DNA-binding protein REPIN1 (Repin1) in Mus musculus

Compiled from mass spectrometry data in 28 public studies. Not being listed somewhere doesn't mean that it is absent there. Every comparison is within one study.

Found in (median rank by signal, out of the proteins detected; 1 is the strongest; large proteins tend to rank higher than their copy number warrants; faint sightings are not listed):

- cancer-associated fibroblasts [rank 1300 of 5500 (1 study)]
- E0771 cells [rank 1800 of 6000 (1 study)]
- retina [rank 2300 of 5900 (2 studies, 1900 to 2700)]
- bone marrow inflammatory monocytes [rank 3000 of 6700 (1 study)]
- blood progenitor cells [rank 3400 of 8300 (1 study)]
- posterior presomitic mesoderm [rank 3500 of 7400 (1 study)]
- Ba/F3 cells [rank 3100 of 5700 (1 study)]
- anterior presomitic mesoderm [rank 3900 of 7500 (1 study)]
- somites [rank 4000 of 7500 (1 study)]
- spinal cord stem cell cultures [rank 3300 of 4900 (1 study)]
- embryonic fibroblasts [rank 4100 of 7700 (2 studies, 3500 to 4700)]
- spinal cord neural stem cells [rank 3700 of 5400 (1 study)]
- liver [rank 4200 of 6900 (4 studies, 1700 to 6100)]
- Neuro-2a cells [rank 4600 of 7200 (2 studies, 4400 to 4800)]
- IMG microglial cells [rank 4900 of 7700 (2 studies, 4700 to 5100)]

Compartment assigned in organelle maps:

- cytoplasm [liver]

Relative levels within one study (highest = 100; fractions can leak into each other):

- fractions of neural stem cells: cytosol 100, whole 52, nucleus 31

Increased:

- activated vs naive — primary B cells from mouse lymph nodes — quantified only in Activated control (n=3)
- anti-CD40 + IL-4 (40 h) vs naive — B cells purified from lymph nodes of adult C57BL/6 mice — quantified only in CD40 + IL-4 (n=3)
- anti-IgM + anti-CD40 + IL-4 (40 h) vs naive — B cells purified from lymph nodes of adult C57BL/6 mice — quantified only in IgM + CD40 + IL-4 (n=3)
- anti-IgM + IL-4 (40 h) vs naive — B cells purified from lymph nodes of adult C57BL/6 mice — quantified only in IgM + IL-4 (n=3)
- CD3/CD28 activation for 48 h vs non-stimulated, empty vector — primary CD4+ T cells from mice transduced with an empty vector — 1.8× (n=4)
- 48 h of epiblast-like cell induction vs untreated — mouse embryonic stem cells (E14TG2a) differentiated towards epiblast-like cells — 1.9× (n=4)

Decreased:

- Myc knockout vs control — splenic follicular B cells from mice, sorted and activated in culture with anti-IgM and IL-4 for 24 h — 4.1× (n=3)
- Compound 27 Elovl1 inhibitor (5 days) vs vehicle — cytoplasmic fraction of bone marrow cells from INR leukemic mice co-cultured with bone marrow endothelial cells — 1.7× (n=3)
- wild-type C. rodentium-attached cells (6 dpi) vs uninfected — EpCAM+ colonic epithelial cells sorted from distal colon of C57BL/6 mice — 1.6× (n=3)
- C. rodentium-attached vs non-attached cells, wild-type infection at 6 dpi — EpCAM+ colonic epithelial cells sorted from distal colon of C57BL/6 mice — 1.7× (n=3)
- CDAHFD vs regular chow — liver of mice — 1.6× (n=6)

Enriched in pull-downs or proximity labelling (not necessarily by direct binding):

- HA-IKZF1 wild-type pull-down vs control cells pull-down — anti-HA pull-downs from mouse B3 pre-B cells — quantified only in IKZF1 wild type (n=3)

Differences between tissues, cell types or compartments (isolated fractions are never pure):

- kidney vs liver, ZT4 — Mus musculus nuclear extract — 2.8× lower (n=3)
- kidney vs liver, ZT7 — Mus musculus nuclear extract — 2.6× lower (n=3)
- lung vs liver, ZT7 — Mus musculus nuclear extract — 4.1× lower (n=3)
- nucleus vs cytosol — mouse neural stem cells — 3.1× lower (n=4)